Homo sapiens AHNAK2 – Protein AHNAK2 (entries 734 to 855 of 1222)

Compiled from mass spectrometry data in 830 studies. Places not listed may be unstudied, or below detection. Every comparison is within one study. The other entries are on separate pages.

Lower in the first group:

- MPP8 knockout vs non-targeting control [human SK-N-BE2 neuroblastoma cells expressing Cas9]: quantified only in NTC control (n=3)
- DON vs untreated [human U937 promonocytic cells]: 1.6-fold (n=3)
- DON plus prostratin vs untreated [human U937 promonocytic cells]: 1.6-fold (n=3)

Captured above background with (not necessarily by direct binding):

- CAR-BirA BioID vs control construct [streptavidin pull-downs from human 16HBE bronchial epithelial cells]: 200-fold (n=4)
- wild-type KRAS PhastID pull-down vs no-bait control [PhastID proximity-labeling streptavidin pull-downs from human A549 cells]: 10-fold (n=3)
- KRAS G12C PhastID pull-down vs no-bait control [PhastID proximity-labeling streptavidin pull-downs from human A549 cells]: 30-fold (n=3)
- KRAS G12D PhastID pull-down vs no-bait control [PhastID proximity-labeling streptavidin pull-downs from human A549 cells]: 15-fold (n=3)
- biotin labeling vs no biotin, both after bafilomycin A1 pretreatment [streptavidin pull-downs from human cells expressing miniTurbo-OPTN-GFP]: 16-fold (n=4)
- TurboID-PARP7 pull-down vs parental cells without TurboID [streptavidin pull-downs of biotinylated proteins from human HAP1 cells]: quantified only in TurboID-PARP7 (n=3)
- AXL-BirA-HA pull-down vs BirA-HA alone, both not stimulated [BioID streptavidin pull-downs from human HEK293 cells]: quantified only in AXL bait (n=3)
- RNPS1 C-terminal deletion-TurboID vs NLS-TurboID control [streptavidin pull-downs of biotinylated proteins from human HEK293 Flp-In T-REx cells expressing FLAG-TurboID constructs]: quantified only in RNPS1 DelC (n=4)
- RNPS1 RRM-TurboID vs NLS-TurboID control [streptavidin pull-downs of biotinylated proteins from human HEK293 Flp-In T-REx cells expressing FLAG-TurboID constructs]: quantified only in RNPS1 RRM (n=4)
- AMP-Rlig1 pull-down vs bead control, unstressed cells [pull-downs with recombinant AMP-Rlig1 from lysates of human HEK293 Rlig1-knockout cells vs pull-downs with beads alone from lysates of human HEK293 Rlig1-knockout cells]: 5.9-fold (n=3)
- K57A-Rlig1 pull-down vs bead control, unstressed cells [pull-downs with recombinant K57A-Rlig1 from lysates of human HEK293 Rlig1-knockout cells vs pull-downs with beads alone from lysates of human HEK293 Rlig1-knockout cells]: 5.9-fold (n=3)
- miniTurbo-CSNK1G1 (30 min biotin) vs miniTurbo-V5 alone (60 min biotin) [streptavidin pull-downs from human HEK293T cells]: quantified only in CK1γ1 bait (n=3)
- miniTurbo-CSNK1G2 (30 min biotin) vs miniTurbo-V5 alone (60 min biotin) [streptavidin pull-downs from human HEK293T cells]: quantified only in CK1γ2 bait (n=3)
- miniTurbo-CSNK1G3 (30 min biotin) vs miniTurbo-V5 alone (60 min biotin) [streptavidin pull-downs from human HEK293T cells]: quantified only in CK1γ3 bait (n=3)
- wild-type ZFP36L1-APEX2 pull-down vs GFP-APEX2 control [streptavidin pull-downs of APEX2-labelled proteins from human HEK293T cells expressing APEX2 fusion constructs]: 16-fold (n=3)
- AXL-BirA-HA pull-down vs BirA-HA alone, both not stimulated [BioID streptavidin pull-downs from human LN229 glioblastoma cells]: quantified only in AXL bait (n=3)
- IFNAR1-TurboID vs Lyn11-GFP-TurboID, no IFN-α2 [streptavidin pull-downs of biotinylated proteins from human MRC-5/hTERT lung fibroblasts expressing TurboID fusions]: 4.4-fold (n=2)
- IFNAR1-TurboID vs Lyn11-GFP-TurboID, both with IFN-α2 for 20 min [streptavidin pull-downs of biotinylated proteins from human MRC-5/hTERT lung fibroblasts expressing TurboID fusions]: 2.9-fold (n=3)
- IFNAR1-TurboID vs Lyn11-GFP-TurboID, both with IFN-α2 for 60 min [streptavidin pull-downs of biotinylated proteins from human MRC-5/hTERT lung fibroblasts expressing TurboID fusions]: 3.1-fold (n=3)
- IFNAR2-TurboID vs Lyn11-GFP-TurboID, no IFN-α2 [streptavidin pull-downs of biotinylated proteins from human MRC-5/hTERT lung fibroblasts expressing TurboID fusions]: 3.9-fold (n=3); this study has 3 more such comparisons
- miniTurbo-mCherry-p62 proximity labelling vs mCherry-p62 without miniTurbo [streptavidin pull-downs of biotinylated proteins from human RPE1 cells stably expressing mCherry-p62]: 3.3-fold (n=4)
- APEX2-ULK1-K46I vs APEX2 alone, both tethered to mitochondria [APEX2 proximity-labelling streptavidin pull-downs from human U2OS Flp-In T-REx cells expressing mitochondria-anchored FRB-FIS1]: 2.9-fold (n=3)

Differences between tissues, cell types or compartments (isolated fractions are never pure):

- embryonal carcinoma cells vs foreskin fibroblasts [Homo sapiens]: quantified only in Fibroblasts (n=3)
- late vs early endosomes, infected without amphotericin B [Homo sapiens A549 cells]: 3.3-fold lower (n=3)
- heparin cation exchange peak vs protein extract [guanidine-HCl extracts of thoracic aortic aneurysm tissue from patients]: 7.6-fold higher (n=4)
- cultured fibroblasts vs cultured keratinocytes [Homo sapiens]: 15-fold lower (n=5)
- embryonic stem cells vs foreskin fibroblasts [Homo sapiens]: quantified only in Fibroblasts (n=3)
- fibroblasts vs iPSCs [Homo sapiens]: 14-fold higher (n=3)
- foreskin fibroblasts vs H9 embryonic stem cells [Homo sapiens]: 5.5-fold higher (n=3)
- foreskin fibroblasts vs HS980 embryonic stem cells [Homo sapiens]: 4.6-fold higher (n=3)
- nuclear vs cytoplasmic fraction, mock-infected [Homo sapiens foreskin fibroblasts]: 2.2-fold lower (n=3)
- immortalized HCMEC/D3 cells vs primary HBMVEC [Homo sapiens]: 3-fold lower (n=3)
- hepatic stellate cells vs hepatocytes [Homo sapiens]: 91-fold higher (n=3)
- HepG2 cells vs PH5CH hepatocytes [Homo sapiens]: 2.3-fold lower (n=3)
- HLE cells vs PH5CH hepatocytes [Homo sapiens]: 2.2-fold higher (n=3)
- HUVECs vs iPSCs [Homo sapiens]: 13-fold higher (n=3)
- KURAMOCHI vs CAOV3 cells [Homo sapiens]: 2.4-fold lower (n=6)
- liver sinusoidal endothelial cells vs hepatocytes [Homo sapiens]: 13-fold higher (n=3)
- ductal organoids vs exocrine tissue [Homo sapiens]: 6.1-fold lower (n=2)
- stroma vs tumor epithelium [Homo sapiens]: 5.7-fold lower (n=15)
- SCC-25 cells vs HSC-6 cells [Homo sapiens]: 8.5-fold higher (n=3)
- fibroblast-like synoviocytes vs mesenchymal stromal cells [Homo sapiens]: 3.1-fold higher (n=5)
- extruded nanovesicles vs whole cell lysate [Homo sapiens trophectoderm stem cells]: 29-fold lower (n=5)
- extracellular vesicles vs whole cell lysate [Homo sapiens trophectoderm stem cells]: 5.5-fold lower (n=6)
- white matter vs cortex in control brain [laser-microdissected formalin-fixed post-mortem human brain tissue]: 2-fold higher (n=3)

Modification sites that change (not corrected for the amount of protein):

- S102 phosphorylation (Q8IVF2): HBSS starvation (1 h) vs fed DMEM [human A549 cells]: 2.6-fold higher (n=6)
- S102 phosphorylation (Q8IVF2): USP7 inhibitor (4 h) vs untreated [human retinal pigment epithelial cells]: 1.7-fold higher (n=2)
- S1033 phosphorylation (Q8IVF2): vvDD-IL2 vaccinia virus infection vs mock [human PANC-1 pancreatic carcinoma cells]: 1.4-fold higher (n=4)
- S1033 phosphorylation (Q8IVF2): okadaic acid vs untreated [human retinal pigment epithelial cells]: 6.9-fold higher (n=3)
- S1036 phosphorylation (Q8IVF2): okadaic acid vs untreated [human retinal pigment epithelial cells]: 13-fold higher (n=3)
- S1112 phosphorylation (Q8IVF2): USP7 inhibitor (2 h) vs untreated [human retinal pigment epithelial cells]: 2.5-fold higher (n=3)
- S1112 phosphorylation (Q8IVF2): USP7 inhibitor (4 h) vs untreated [human retinal pigment epithelial cells]: 3.8-fold higher (n=2)
- S1112 phosphorylation (Q8IVF2): okadaic acid vs untreated [human retinal pigment epithelial cells]: 3.5-fold higher (n=3)
- S1125 phosphorylation (Q8IVF2): okadaic acid vs untreated [human retinal pigment epithelial cells]: 2.7-fold higher (n=3)
- S1172 phosphorylation (Q8IVF2): HBSS starvation (1 h) vs fed DMEM [human A549 cells]: 4.7-fold higher (n=6)
- S1172 phosphorylation (Q8IVF2): 10% serum (10 min) vs untreated [human DLD-1 cells]: 2.9-fold lower (n=4)
- S1172 phosphorylation (Q8IVF2): 10% serum (10 min) vs untreated [human ML-1 cells]: 2.8-fold lower (n=4)
- S1172 phosphorylation (Q8IVF2): vvDD-IL2 vaccinia virus infection vs mock [human PANC-1 pancreatic carcinoma cells]: 2-fold lower (n=4)
- S1172 phosphorylation (Q8IVF2): USP7 inhibitor (2 h) vs untreated [human retinal pigment epithelial cells]: 1.4-fold higher (n=3)
- S1172 phosphorylation (Q8IVF2): USP7 inhibitor (4 h) vs untreated [human retinal pigment epithelial cells]: 1.6-fold higher (n=2)
- S1172 phosphorylation (Q8IVF2): DYRK1A(WT)-SFB overexpression vs parental [human RPE-1 retinal pigment epithelial cells]: 1.8-fold higher (n=4)
- S1172 phosphorylation (Q8IVF2): kinase-dead DYRK1A(K188R)-SFB vs wild-type DYRK1A-SFB overexpression [human RPE-1 retinal pigment epithelial cells]: 1.3-fold lower (n=4)
- S1172 phosphorylation (Q8IVF2): SCF (8 min) vs untreated [human skin-derived mast cells cultured from skin]: 1.8-fold higher (n=3)
- S1172 phosphorylation (Q8IVF2): SCF (30 min) vs untreated [human skin-derived mast cells cultured from skin]: 1.6-fold higher (n=3)
- S1172 phosphorylation (Q8IVF2): SCF (8 min) vs untreated [human skin-derived mast cells cultured from foreskin tissue]: 1.8-fold higher (n=3)
- S1172 phosphorylation (Q8IVF2): SCF (30 min) vs untreated [human skin-derived mast cells cultured from foreskin tissue]: 1.6-fold higher (n=3)
- S1181 phosphorylation (Q8IVF2): HBSS starvation (1 h) vs fed DMEM [human A549 cells]: 3.5-fold higher (n=6)
- S1181 phosphorylation (Q8IVF2): 10% serum (10 min) vs untreated [human cardiac myocytes (HCM) in culture]: 1.8-fold lower (n=4)
- S1181 phosphorylation (Q8IVF2): 10% serum (10 min) vs untreated [human MIA PaCa-2 cells]: 2.6-fold lower (n=4)
- S1181 phosphorylation (Q8IVF2): 10% serum (10 min) vs untreated [human ML-1 cells]: 9.5-fold lower (n=4)
- S1185 phosphorylation (Q8IVF2): 10% serum (10 min) vs untreated [human cardiac myocytes (HCM) in culture]: 2.3-fold lower (n=4)
- S1198 phosphorylation (Q8IVF2): okadaic acid vs untreated [human retinal pigment epithelial cells]: 5.4-fold higher (n=3)
- S1201 phosphorylation (Q8IVF2): okadaic acid vs untreated [human retinal pigment epithelial cells]: 5.2-fold higher (n=3)
- S1253 phosphorylation (Q8IVF2): vvDD-IL2 vaccinia virus infection vs mock [human PANC-1 pancreatic carcinoma cells]: 1.3-fold higher (n=4)
- S1346 phosphorylation (Q8IVF2): HBSS starvation (1 h) vs fed DMEM [human A549 cells]: 3.1-fold higher (n=6)
- S1346 phosphorylation (Q8IVF2): 10% serum (10 min) vs untreated [human ML-1 cells]: 3.5-fold lower (n=4)
- S1346 phosphorylation (Q8IVF2): vvDD-IL2 vaccinia virus infection vs mock [human PANC-1 pancreatic carcinoma cells]: 1.6-fold lower (n=4)
- S1363 phosphorylation (Q8IVF2): okadaic acid vs untreated [human retinal pigment epithelial cells]: 2.9-fold higher (n=3)
- S1418 phosphorylation (Q8IVF2): cisplatin for 24 h vs untreated, V5 control cells [human OVCAR5 ovarian cancer cells]: 2.5-fold lower (n=4)
- S1418 phosphorylation (Q8IVF2): cisplatin for 24 h vs untreated, V5-CT45 cells [human OVCAR5 ovarian cancer cells]: 3.9-fold lower (n=4)
- S1418 phosphorylation (Q8IVF2): vvDD-IL2 vaccinia virus infection vs mock [human PANC-1 pancreatic carcinoma cells]: 1.5-fold higher (n=4)
- S1418 phosphorylation (Q8IVF2): DYRK1A(WT)-SFB overexpression vs parental [human RPE-1 retinal pigment epithelial cells]: 1.3-fold lower (n=4)
- S1418 phosphorylation (Q8IVF2): kinase-dead DYRK1A(K188R)-SFB vs wild-type DYRK1A-SFB overexpression [human RPE-1 retinal pigment epithelial cells]: 1.4-fold higher (n=4)
- S1418 and/or S2243 and/or S2408 phosphorylation (Q8IVF2): 10% serum (10 min) vs untreated [human ML-1 cells]: 1.8-fold lower (n=4)
- S1511 phosphorylation (Q8IVF2): 10% serum (10 min) vs untreated [human cardiac myocytes (HCM) in culture]: 1.8-fold lower (n=4)
- S1511 phosphorylation (Q8IVF2): 10% serum (10 min) vs untreated [human MIA PaCa-2 cells]: 2.6-fold lower (n=4)
- S1511 phosphorylation (Q8IVF2): 10% serum (10 min) vs untreated [human ML-1 cells]: 5.6-fold lower (n=4)
- S1528 phosphorylation (Q8IVF2): 10% serum (10 min) vs untreated [human HaCaT cells]: 2.8-fold higher (n=4)
- S1583 phosphorylation (Q8IVF2): cisplatin for 24 h vs untreated, V5-CT45 cells [human OVCAR5 ovarian cancer cells]: 2.9-fold lower (n=4)
- S1583 phosphorylation (Q8IVF2): vvDD-IL2 vaccinia virus infection vs mock [human PANC-1 pancreatic carcinoma cells]: 1.8-fold higher (n=4)
- S1645 phosphorylation (Q8IVF2): 10% serum (10 min) vs untreated [human cardiac myocytes (HCM) in culture]: 2.9-fold lower (n=4)
- S1676 phosphorylation (Q8IVF2): HBSS starvation (1 h) vs fed DMEM [human A549 cells]: 4.1-fold higher (n=6)
- S1676 phosphorylation (Q8IVF2): 10% serum (10 min) vs untreated [human cardiac myocytes (HCM) in culture]: 1.7-fold lower (n=4)
- S1680 phosphorylation (Q8IVF2): 10% serum (10 min) vs untreated [human cardiac myocytes (HCM) in culture]: 4.4-fold lower (n=4)
- S1693 phosphorylation (Q8IVF2): 10% serum (10 min) vs untreated [human HaCaT cells]: 2.7-fold higher (n=4)
- S1710 phosphorylation (Q8IVF2): 10% serum (10 min) vs untreated [human cardiac myocytes (HCM) in culture]: 550-fold higher (n=4)
- S1710 phosphorylation (Q8IVF2): MRTX1257 (24 h) vs DMSO [human NCI-H358 lung cancer cells]: 1.4-fold lower (n=4)
- S1710 phosphorylation (Q8IVF2): 10% serum (10 min) vs untreated [human HaCaT cells]: 140-fold higher (n=4)
- S1710 phosphorylation (Q8IVF2): Salmonella infection (30 min) vs uninfected [human HCT116 cells]: 3.3-fold higher (n=3)
- S1710 phosphorylation (Q8IVF2): Salmonella infection (2 h) vs uninfected [human HCT116 cells]: 2.4-fold higher (n=3)
- S1710 phosphorylation (Q8IVF2): vvDD-IL2 vaccinia virus infection vs mock [human PANC-1 pancreatic carcinoma cells]: 1.6-fold higher (n=4)
- S1710 phosphorylation (Q8IVF2): USP7 inhibitor (2 h) vs untreated [human retinal pigment epithelial cells]: 1.8-fold higher (n=3)
- S1710 phosphorylation (Q8IVF2): USP7 inhibitor (4 h) vs untreated [human retinal pigment epithelial cells]: 2-fold higher (n=2)
- S1710 phosphorylation (Q8IVF2): okadaic acid vs untreated [human retinal pigment epithelial cells]: 1.9-fold higher (n=3)
- S1710 phosphorylation (Q8IVF2): SCF (30 min) vs untreated [human skin-derived mast cells cultured from skin]: quantified only in SCF 30 min (n=3)
- S1710 phosphorylation (Q8IVF2): SCF (8 min) vs untreated [human skin-derived mast cells cultured from skin]: quantified only in SCF 8 min (n=3)
- S1710 phosphorylation (Q8IVF2): SCF (30 min) vs untreated [human skin-derived mast cells cultured from foreskin tissue]: quantified only in SCF 30 min (n=3)
- S1710 phosphorylation (Q8IVF2): MRTX1257 (72 h) vs DMSO [human SW837 colorectal cancer cells]: 1.5-fold higher (n=4)
- S1712 phosphorylation (Q8IVF2): 10% serum (10 min) vs untreated [human ML-1 cells]: 3-fold higher (n=4)
- S1810 phosphorylation (Q8IVF2): 10% serum (10 min) vs untreated [human cardiac myocytes (HCM) in culture]: 2.9-fold lower (n=4)
- S1841 phosphorylation (Q8IVF2): 10% serum (10 min) vs untreated [human cardiac myocytes (HCM) in culture]: 1.8-fold lower (n=4)
- S1841 phosphorylation (Q8IVF2): 10% serum (10 min) vs untreated [human MIA PaCa-2 cells]: 2.6-fold lower (n=4)
- S1841 phosphorylation (Q8IVF2): 10% serum (10 min) vs untreated [human ML-1 cells]: 3.3-fold lower (n=4)
- S1858 phosphorylation (Q8IVF2): okadaic acid vs untreated [human retinal pigment epithelial cells]: 3.9-fold higher (n=3)
- S1861 phosphorylation (Q8IVF2): okadaic acid vs untreated [human retinal pigment epithelial cells]: 7.1-fold higher (n=3)
- S1913 phosphorylation (Q8IVF2): vvDD-IL2 vaccinia virus infection vs mock [human PANC-1 pancreatic carcinoma cells]: 1.5-fold higher (n=4)
- S1975 phosphorylation (Q8IVF2): 10% serum (10 min) vs untreated [human cardiac myocytes (HCM) in culture]: 2.9-fold lower (n=4)
- S1997 phosphorylation (Q8IVF2): HBSS starvation (1 h) vs fed DMEM [human A549 cells]: 4.8-fold higher (n=6)
- S1997 phosphorylation (Q8IVF2): 10% serum (10 min) vs untreated [human BT-474 cells]: 7.5-fold lower (n=4)